PE 17:1_22:6

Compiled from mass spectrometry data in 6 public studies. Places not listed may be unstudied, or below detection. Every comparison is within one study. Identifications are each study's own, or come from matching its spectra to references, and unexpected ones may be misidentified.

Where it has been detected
liver (Mus musculus): 3 studies
heart (Mus musculus): 2 studies
skeletal muscle (Danio rerio): 1 study
skeletal muscle (Mus musculus): 1 study
brain (Mus musculus): 1 study

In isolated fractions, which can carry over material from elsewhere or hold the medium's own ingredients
heart, mitochondria (Mus musculus): 1 study

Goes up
hearts of adult male C57BL/6J mice; cardiomyocyte-specific Pla2g6 knockout vs wild type, both after transverse aortic constriction: 1.6× (n=5)

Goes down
liver of 8-10 week old male C57BL/6J mice; Fads2 knockout vs wild type: 1.6× (n=3)